Candida albicans HAT2 (Histone acetyltransferase type B subunit 2)

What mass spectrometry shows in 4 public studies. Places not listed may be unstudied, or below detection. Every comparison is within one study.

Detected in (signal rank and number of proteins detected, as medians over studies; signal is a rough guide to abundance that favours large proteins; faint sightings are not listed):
  cultured cells | #1200 of 3600 (3 studies, 1000 to 2500)
  bone marrow-derived macrophages (Mus musculus with Candida albicans) | #5900 of 9300 (1 study)

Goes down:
  Spider medium vs YNB minimal medium [Candida albicans SC5314 cells]: 1.8x (n=4)